## VIT_13s0074g00150 Dihydrolipoamide acetyltransferase component of pyruvate dehydrogenase complex in Vitis vinifera

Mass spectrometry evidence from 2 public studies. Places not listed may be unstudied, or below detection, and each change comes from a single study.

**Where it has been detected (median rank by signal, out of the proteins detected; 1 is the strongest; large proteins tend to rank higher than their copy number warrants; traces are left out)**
- leaf petiole (Vitis vinifera with Grapevine red blotch virus) — #700 of 4000 (1 study)
- leaf petiole — #860 of 3900 (1 study)
- berry skin (Vitis vinifera with Vitis labrusca) — #420 of 820 (1 study)
- berry skin — #500 of 1000 (1 study)
- berry skin (Vitis vinifera with Vitis berlandieri with Vitis riparia) — #560 of 1000 (1 study)
- leaf (Vitis vinifera with Grapevine red blotch virus) — #1100 of 3000 (1 study)
- leaf — #1100 of 2900 (1 study)